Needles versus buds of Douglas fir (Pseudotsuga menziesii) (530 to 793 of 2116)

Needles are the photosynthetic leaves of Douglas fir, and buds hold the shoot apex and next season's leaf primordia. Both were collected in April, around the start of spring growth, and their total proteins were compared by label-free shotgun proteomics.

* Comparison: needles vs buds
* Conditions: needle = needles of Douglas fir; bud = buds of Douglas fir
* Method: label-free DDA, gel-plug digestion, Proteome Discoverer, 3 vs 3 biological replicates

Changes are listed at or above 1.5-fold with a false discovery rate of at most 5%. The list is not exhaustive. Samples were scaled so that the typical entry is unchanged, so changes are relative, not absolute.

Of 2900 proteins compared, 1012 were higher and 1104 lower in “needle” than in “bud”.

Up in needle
id	protein	fold change	same direction in
PSME_00003538-RA	oxygen-evolving enhancer protein 2, chloroplastic	22x	3/3
PSME_00018464-RA	malate dehydrogenase	22x	3/3
PSME_00023820-RA		22x	3/3
PSME_00004227-RA	ferredoxin-dependent glutamate synthase, chloroplastic	22x	3/3
PSME_00016221-RA	alcohol dehydrogenase 3	22x	3/3
PSME_00023785-RA	peptidyl-prolyl cis-trans isomerase CYP26-2, chloroplastic	21x	3/3
PSME_00011762-RA	cation diffusion facilitator family transporter	21x	3/3
PSME_00007928-RA	presequence protease 2, chloroplastic/mitochondrial-like isoform X2	21x	3/3
PSME_00017619-RA	caffeic acid 3-O-methyltransferase-like	21x	3/3
PSME_00001174-RA	photosystem II 44 kDa protein (chloroplast)	21x	3/3
PSME_00056206-RA	photosystem I reaction center subunit III, chloroplastic	20x	3/3
PSME_00008919-RA	uninformative	20x	3/3
PSME_00047839-RA	uninformative	20x	3/3
PSME_00045363-RA	chlorophyll a-b binding protein 6, chloroplastic-like	20x	3/3
PSME_00024205-RA	glucose-1-phosphate adenylyltransferase large subunit 1	20x	3/3
PSME_00011543-RA	uninformative	20x	3/3
PSME_00019174-RA	probable beta-D-xylosidase 2	20x	3/3
PSME_00026776-RA	aspartic proteinase nepenthesin-1	19x	3/3
PSME_00022629-RA	beta-hexosaminidase 2	19x	3/3
PSME_00030736-RA	xyloglucan endotransglucosylase/hydrolase protein 9	19x	3/3
PSME_00042744-RA	photosystem I reaction center subunit XI, chloroplastic	19x	3/3
PSME_00012989-RA	photosystem II protein D2 (chloroplast)	19x	3/3
PSME_00023641-RA	hyoscyamine 6-dioxygenase-like	18x	3/3
PSME_00050001-RA	bilirubin oxidase-like	18x	3/3
PSME_00021432-RA		18x	3/3
PSME_00000102-RA	psbP domain-containing protein 1, chloroplastic isoform X1	18x	3/3
PSME_00031342-RA	probable aldo-keto reductase 1-like	18x	3/3
PSME_00024107-RA	flavoprotein	18x	3/3
PSME_00009882-RA	glucose-6-phosphate 1-dehydrogenase, cytoplasmic isoform	18x	3/3
PSME_00027585-RA	peroxisomal primary amine oxidase	18x	2/2
PSME_00042401-RA	phosphoglycerate kinase, chloroplastic	18x	3/3
PSME_00047035-RA	CAAX prenyl protease 1 homolog	18x	3/3
PSME_00013240-RA	NADP-dependent malic enzyme	18x	3/3
PSME_00004028-RA	NAD(P)-binding rossmann-fold protein	18x	3/3
PSME_00014591-RA	chlorophyll a-b binding protein CP26, chloroplastic	18x	3/3
PSME_00039516-RA	primary amine oxidase	17x	3/3
PSME_00008088-RA	LOW QUALITY PROTEIN: probable alanine--tRNA ligase, chloroplastic	17x	3/3
PSME_00045666-RA	primary amine oxidase-like	17x	3/3
PSME_00036883-RA	photosystem I P700 apoprotein A1 (chloroplast)	17x	3/3
PSME_00014932-RA	caffeoylshikimate esterase	17x	3/3
PSME_00008087-RA	LOW QUALITY PROTEIN: probable alanine--tRNA ligase, chloroplastic	17x	3/3
PSME_00028016-RA	2-alkenal reductase (NADP(+)-dependent)-like	17x	3/3
PSME_00031310-RA	Putative pterin-4-alpha-carbinolamine dehydratase	17x	3/3
PSME_00036238-RA	aspartic proteinase nepenthesin-2-like	16x	3/3
PSME_00025431-RA	probable LRR receptor-like serine/threonine-protein kinase At1g56130	16x	2/2
PSME_00041528-RA	zeaxanthin epoxidase, chloroplastic isoform X3	16x	3/3
PSME_00034295-RA	not_annotated	16x	3/3
PSME_00046146-RA	tryptophan synthase beta chain 1	16x	3/3
PSME_00049132-RA	Chloroplastic lipocalin	16x	3/3
PSME_00049784-RA	light-regulated protein	16x	3/3
PSME_00052718-RA	photosystem II 10 kDa polypeptide, chloroplastic	16x	3/3
PSME_00033571-RA	glutamate--glyoxylate aminotransferase 1	16x	3/3
PSME_00011537-RA	thylakoid lumenal 17.4 kDa protein, chloroplastic	16x	3/3
PSME_00032483-RA	phosphoglycolate phosphatase 1B, chloroplastic-like	15x	3/3
PSME_00032340-RA	WEB family protein At5g55860	15x	3/3
PSME_00018905-RA	jasmonate O-methyltransferase-like	15x	3/3
PSME_00013348-RA	O2 evolving complex 33kD family protein	15x	3/3
PSME_00002652-RA	probable inositol oxygenase	15x	3/3
PSME_00003738-RA	ATP-dependent zinc metalloprotease FTSH 2	15x	3/3
PSME_00042689-RA	bifunctional dihydroflavonol 4-reductase/flavanone 4-reductase	15x	3/3
PSME_00055509-RA	blue copper protein-like	15x	3/3
PSME_00053452-RA	pyruvate kinase, cytosolic isozyme	15x	3/3
PSME_00052809-RA	germin-like protein 8-14	14x	3/3
PSME_00048026-RA	protease Do-like 1, chloroplastic isoform X1	14x	3/3
PSME_00050055-RA	probable NAD(P)H dehydrogenase (quinone) FQR1-like 1	14x	3/3
PSME_00030771-RA	L-gulonolactone oxidase-like	14x	3/3
PSME_00037335-RA	protein RALF-like 33	14x	3/3
PSME_00010418-RA	Carbonic anhydrase 2, CA2 isoform 1	14x	3/3
PSME_00052586-RA	probable aldo-keto reductase 1	14x	3/3
PSME_00019246-RA	monodehydroascorbate reductase, chloroplastic isoform X1	14x	3/3
PSME_00017103-RA		14x	3/3
PSME_00045496-RA	3-oxo-Delta(4,5)-steroid 5-beta-reductase	14x	3/3
PSME_00001508-RA	uninformative	14x	3/3
PSME_00032826-RA	nitrilase/nitrile hydratase NIT4A-like protein	14x	3/3
PSME_00001565-RA	probable phospholipid hydroperoxide glutathione peroxidase	14x	3/3
PSME_00053481-RA	major allergen Pru ar 1	14x	3/3
PSME_00003906-RA	D-glycerate 3-kinase, chloroplastic	14x	3/3
PSME_00019197-RA	acid phosphatase 1-like	14x	3/3
PSME_00001370-RA	thioredoxin-like protein AAED1, chloroplastic isoform X1	13x	3/3
PSME_00026704-RA	protein YLS2-like	13x	3/3
PSME_00006930-RA	translation elongation factor G, putative	13x	3/3
PSME_00035279-RA	bifunctional L-3-cyanoalanine synthase/cysteine synthase 2, mitochondrial isoform X1	13x	3/3
PSME_00034966-RA	pheophorbide a oxygenase, chloroplastic-like	13x	3/3
PSME_00010498-RA	glutathione S-transferase, amino-terminal domain protein	13x	3/3
PSME_00015956-RA	photosystem II stability/assembly factor HCF136, chloroplastic-like isoform X1	13x	3/3
PSME_00009861-RA	31 kDa ribonucleoprotein, chloroplastic	13x	3/3
PSME_00050308-RA	thioredoxin F-type, chloroplastic-like	13x	3/3
PSME_00023602-RA	fructose-1,6-bisphosphatase, cytosolic	13x	3/3

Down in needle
gene or accession	name	fold change	same direction in
PSME_00015976-RA	FACT complex subunit SSRP1	7.7x	2/2
PSME_00010571-RA	tubulin alpha chain	7.7x	3/3
PSME_00056914-RA	zinc finger CCCH domain-containing protein 14-like	7.7x	3/3
PSME_00052884-RA	EH domain-containing protein 1-like	7.6x	2/2
PSME_00005934-RA	cysteine--tRNA ligase, cytoplasmic isoform X2	7.6x	2/2
PSME_00022344-RA	phenylalanine ammonia-lyase-like	7.5x	3/3
PSME_00005683-RA	calreticulin-like	7.5x	3/3
PSME_00019120-RA	BSD domain containing protein	7.4x	2/2
PSME_00003829-RA		7.4x	3/3
PSME_00025101-RA	S-adenosylmethionine synthase 1	7.4x	3/3
PSME_00034982-RA	probable protein kinase At2g41970	7.3x	2/2
PSME_00016824-RA	putative heterogeneous nuclear ribonucleoprotein A1-like 3	7.3x	3/3
PSME_00027180-RA	peptidyl-prolyl cis-trans isomerase FKBP53	7.3x	2/2
PSME_00029766-RA	GHMP kinase-related family protein	7.2x	2/2
PSME_00051006-RA	24-methylene lophenol C-24 methyltransferase	7.2x	3/3
PSME_00011261-RA	patellin-3-like	7.1x	3/3
PSME_00047208-RA	glycine-rich RNA-binding protein 3, mitochondrial	7.1x	3/3
PSME_00021242-RA	pyruvate dehydrogenase E1 component subunit beta	7.1x	3/3
PSME_00030002-RA	phospho-2-dehydro-3-deoxyheptonate aldolase 2, chloroplastic	7x	3/3
PSME_00007486-RA	eukaryotic translation initiation factor 3 subunit I	7x	3/3
PSME_00009243-RA	aldehyde dehydrogenase family 3 member F1	7x	2/2
PSME_00035325-RA	subtilisin-like protease	6.8x	3/3
PSME_00039051-RA	dirigent protein 11-like	6.8x	3/3
PSME_00013867-RA	nucleosome assembly protein family	6.7x	3/3
PSME_00017714-RA	DEAD-box ATP-dependent RNA helicase 20	6.7x	2/2
PSME_00008211-RA	histone H2A.1	6.6x	3/3
PSME_00055516-RA	Flavonoid 3'-hydroxylase isoform 2	6.6x	3/3
PSME_00009635-RA	glutathione S-transferase F10-like	6.6x	3/3
PSME_00018592-RA	FRIGIDA-like protein 3	6.6x	3/3
PSME_00002662-RA	60S ribosomal export protein NMD3	6.5x	3/3
PSME_00008062-RA	actin-depolymerizing factor 7-like	6.5x	3/3
PSME_00025168-RA	upstream activation factor subunit UAF30-like	6.5x	3/3
PSME_00008063-RA	coatomer subunit beta-1	6.4x	3/3
PSME_00032139-RA	monocopper oxidase-like protein SKU5	6.4x	3/3
PSME_00040542-RA	ras-related protein RABA1f	6.4x	3/3
PSME_00025936-RA	glucose-6-phosphate/phosphate translocator 2, chloroplastic-like	6.3x	2/2
PSME_00040927-RA	CAMP-regulated phosphoprotein 19-related protein isoform 1	6.3x	3/3
PSME_00018830-RA	L-ascorbate oxidase homolog	6.3x	3/3
PSME_00022751-RA	60S acidic ribosomal protein P2-like	6.3x	3/3
PSME_00011517-RA	protein ROOT HAIR DEFECTIVE 3 homolog 1	6.2x	3/3
PSME_00012693-RA	putative proline--tRNA ligase C19C7.06	6.2x	2/2
PSME_00020576-RA	protein ECERIFERUM 26-like	6.1x	3/3
PSME_00024263-RA	mucin-19-like isoform X2	6.1x	3/3
PSME_00012769-RA	2-alkenal reductase (NADP(+)-dependent)-like	6.1x	3/3
PSME_00008210-RA	histone H2A.1	6x	3/3
PSME_00006946-RA	caffeoyl-CoA O-methyltransferase	6x	2/2
PSME_00001492-RA	la protein 1	5.9x	3/3
PSME_00002373-RA	transcription elongation factor A protein 1-like	5.9x	3/3
PSME_00001751-RA	UBP1-associated protein 2C-like	5.9x	3/3
PSME_00025102-RA	S-adenosylmethionine synthase 1	5.9x	3/3
PSME_00047882-RA	14-3-3-like protein	5.9x	3/3
PSME_00002064-RA	small nuclear ribonucleoprotein Sm D1-like	5.8x	3/3
PSME_00050277-RA	Peptidyl-prolyl cis-trans isomerase Pin1	5.8x	2/2
PSME_00018126-RA	la-related protein 6B isoform X2	5.8x	3/3
PSME_00038947-RA	chalcone--flavonone isomerase isoform X1	5.8x	3/3
PSME_00022060-RA	UDP-glucuronic acid decarboxylase 6-like	5.7x	2/2
PSME_00000547-RA	glycine cleavage system H protein 2, mitochondrial	5.7x	3/3
PSME_00024557-RA	histone H3.3	5.7x	3/3
PSME_00000258-RA	60S ribosomal protein L14-1	5.6x	3/3
PSME_00030801-RA	glycine-rich RNA-binding protein GRP1A-like	5.6x	3/3
PSME_00007531-RA	translationally-controlled tumor protein homolog	5.6x	3/3
PSME_00000925-RA	L-ascorbate oxidase homolog isoform X1	5.6x	3/3
PSME_00005373-RA	endophilin-A1	5.6x	3/3
PSME_00019295-RA	probable inactive receptor kinase At2g26730	5.5x	3/3
PSME_00033899-RA	protein FLX-like 3	5.5x	3/3
PSME_00035580-RA	NHP2-like protein 1	5.5x	3/3
PSME_00038428-RA	chloride conductance regulatory protein ICln	5.5x	3/3
PSME_00012696-RA	heterogeneous nuclear ribonucleoprotein Q-like	5.4x	3/3
PSME_00005557-RA	cucumber peeling cupredoxin	5.4x	3/3
PSME_00036951-RA	UBP1-associated protein 2A-like	5.4x	3/3
PSME_00049067-RA	2-methylene-furan-3-one reductase-like	5.4x	3/3
PSME_00016793-RA	T-complex protein 1 subunit alpha	5.3x	3/3
PSME_00018749-RA	LOW QUALITY PROTEIN: GMP synthase	5.3x	2/2
PSME_00002235-RA	RNA-binding protein Nova-1 isoform X2	5.3x	3/3
PSME_00007758-RA	subtilisin-like protease SBT5.3	5.3x	2/2
PSME_00033320-RA	glycine-rich RNA-binding protein 6, mitochondrial	5.3x	3/3
PSME_00032958-RA	nucleosome assembly protein 1	5.2x	3/3
PSME_00015272-RA	DNA-binding family protein	5.2x	3/3
PSME_00045229-RA	GDSL esterase/lipase At3g26430-like	5.2x	3/3
PSME_00001215-RA	casein kinase II subunit alpha-like isoform X2	5.2x	2/2
PSME_00002971-RA	lysine--tRNA ligase-like isoform X1	5.2x	3/3
PSME_00002450-RA	heterogeneous nuclear ribonucleoprotein 1	5.2x	2/2
PSME_00045437-RA	tubulin alpha-3 chain	5.1x	3/3
PSME_00017412-RA	26S proteasome non-ATPase regulatory subunit 9 isoform X1	5x	2/2
PSME_00001948-RA	26S protease regulatory subunit 7	4.9x	2/2
PSME_00030803-RA	nucleosome assembly protein 1	4.9x	3/3
PSME_00014005-RA	RNA-binding family protein	4.9x	3/3
PSME_00001071-RA	alcohol dehydrogenase 1	4.9x	3/3

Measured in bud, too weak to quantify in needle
gene or accession	protein name	replicates detected
PSME_00006462-RA	nucleolar and coiled-body phosphoprotein 1-like	3/3
PSME_00035113-RA	ELAV-like protein 1 isoform X2	3/3
PSME_00028770-RA	probable methyltransferase PMT26	3/3
PSME_00019984-RA	serine/arginine-rich-splicing factor SR34-like	3/3
PSME_00037603-RA	probable ADP-ribosylation factor GTPase-activating protein AGD8	3/3
PSME_00021747-RA	Defensin MtDef4.4	3/3
PSME_00046769-RA	urease	3/3
PSME_00016678-RA	not_annotated	3/3
PSME_00000085-RA	DNA polymerase epsilon subunit C	3/3
PSME_00046222-RA	DEAD-box ATP-dependent RNA helicase 24-like	3/3
PSME_00037614-RA	BAHD acyltransferase DCR	3/3
PSME_00037039-RA	zinc finger protein, putative	3/3
PSME_00020747-RA	somatic embryogenesis receptor kinase 1	3/3
PSME_00012704-RA	transmembrane emp24 domain-containing protein p24delta9	3/3
PSME_00004026-RA	alanine:glyoxylate aminotransferase 2 family protein	3/3
PSME_00016664-RA	WD repeat-containing protein 48	3/3
PSME_00049875-RA	glucan endo-1,3-beta-glucosidase 13 isoform X1	3/3
PSME_00009817-RA	replication factor C subunit 2	3/3
PSME_00021338-RA	uninformative	3/3
PSME_00012836-RA	intracellular hyaluronan-binding protein 4 isoform X1	3/3
PSME_00004716-RA	valine--tRNA ligase	3/3
PSME_00030152-RA	beta-glucosidase 12-like	3/3
PSME_00003878-RA	sucrose synthase 3-like	3/3
PSME_00017250-RA	ribonucleoside-diphosphate reductase large subunit	3/3
PSME_00020696-RA	methionyl-tRNA synthetase	3/3
PSME_00000179-RA	ADP-ribosylation factor GTPase-activating protein AGD7	3/3
PSME_00023615-RA	gamma tubulin	3/3
PSME_00018188-RA	pyruvate dehydrogenase (acetyl-transferring) kinase, mitochondrial	3/3
PSME_00042476-RA	fibrous sheath CABYR-binding protein-like isoform X2	3/3
PSME_00000880-RA	Succinate dehydrogenase 5	3/3
PSME_00004064-RA	UDP-D-xylose:L-fucose alpha-1,3-D-xylosyltransferase 2-like	3/3
PSME_00046790-RA	serine decarboxylase-like	3/3
PSME_00011219-RA	Interactor of constitutive active ROPs 2	3/3
PSME_00005507-RA	peroxidase 12-like	3/3
PSME_00005757-RA	3-ketoacyl-CoA reductase 1 isoform 1	3/3
PSME_00039022-RA	1-aminocyclopropane-1-carboxylate oxidase 3	3/3
PSME_00017488-RA	beta-galactosidase-like	3/3
PSME_00033303-RA	Uncharacterized protein isoform 2	3/3
PSME_00001596-RA	PERQ amino acid-rich with GYF domain-containing protein 2, putative isoform 1	3/3
PSME_00018130-RA	zinc finger protein 622 isoform X1	3/3
PSME_00055141-RA	heat shock 22 kDa protein, mitochondrial isoform X1	3/3
PSME_00037176-RA	peroxidase 12-like	3/3
PSME_00034134-RA	replication factor C subunit 2 isoform X2	3/3
PSME_00014255-RA	GDSL esterase/lipase At4g01130 isoform X1	3/3
PSME_00023010-RA	nuclear pore membrane glycoprotein 210	3/3
PSME_00009546-RA	probable 1-deoxy-D-xylulose-5-phosphate synthase 2, chloroplastic	3/3
PSME_00012742-RA	probable methyltransferase PMT5 isoform X1	3/3
PSME_00055930-RA	cell division protein FtsZ homolog 2-1, chloroplastic-like isoform X3	3/3
PSME_00028997-RA	double-stranded RNA-binding protein 1	3/3
PSME_00014408-RA	serine/threonine-protein phosphatase BSL1 homolog isoform X2	3/3
PSME_00001826-RA	GMP synthase	3/3
PSME_00032134-RA	probable prolyl 4-hydroxylase 6	3/3
PSME_00008384-RA	eukaryotic translation initiation factor 3 subunit M	3/3
PSME_00040596-RA	protein LIGHT-DEPENDENT SHORT HYPOCOTYLS 4	3/3
PSME_00049106-RA	60S ribosomal protein L3	3/3
PSME_00030196-RA	methyl-CpG-binding domain-containing protein 5 isoform X3	3/3
PSME_00024192-RA	nucleolin 1	3/3
PSME_00011378-RA	subtilisin-like protease isoform X1	3/3
PSME_00018255-RA	oleoyl-acyl carrier protein thioesterase 2, chloroplastic	3/3
PSME_00014467-RA	protein CYPRO4	3/3
PSME_00038303-RA	cationic peroxidase 1-like	3/3
PSME_00004672-RA	brefeldin A-inhibited guanine nucleotide-exchange protein 5 isoform X2	3/3
PSME_00003703-RA	lipoxygenase	3/3
PSME_00000157-RA	UDP-glucuronate 4-epimerase 3	3/3
PSME_00042626-RA	probable ribose-5-phosphate isomerase 3, chloroplastic	3/3
PSME_00002306-RA	protein GDAP2 homolog	3/3
PSME_00034609-RA	Uncharacterized protein TCM_038232	3/3
PSME_00035587-RA	LOW QUALITY PROTEIN: nudix hydrolase 3	3/3
PSME_00001931-RA	alanine aminotransferase 2	3/3
PSME_00013966-RA	Aspartic proteinase Asp1 precursor, putative	3/3
PSME_00021832-RA	casein kinase I isoform delta-like isoform X1	3/3
PSME_00042619-RA	laccase-12	3/3
PSME_00005380-RA	lysM domain-containing GPI-anchored protein 2-like	3/3
PSME_00001027-RA	coiled-coil domain-containing protein 25	3/3
PSME_00004498-RA	coatomer subunit beta'-1-like isoform X1	3/3
PSME_00043968-RA	pectinesterase	3/3
PSME_00003541-RA	lipase-like PAD4	3/3
PSME_00043791-RA	Tubulin beta-1 chain	3/3
PSME_00011285-RA	LOW QUALITY PROTEIN: elongation factor Tu GTP-binding domain-containing protein 1	3/3
PSME_00027633-RA	Cell division cycle protein 48	3/3
PSME_00031742-RA	COBRA-like protein 7	3/3
PSME_00055631-RA	putative germin-like protein 2-1	3/3
PSME_00040985-RA	stress-related protein	3/3
PSME_00038002-RA	UF642 l-GalL-responsive protein 1	3/3
PSME_00035511-RA	phytochrome B	3/3
PSME_00040673-RA	Uncharacterized protein isoform 1	3/3
PSME_00036545-RA	rho GDP-dissociation inhibitor 1-like	3/3
PSME_00028297-RA	vacuolar protein sorting-associated protein 26B	3/3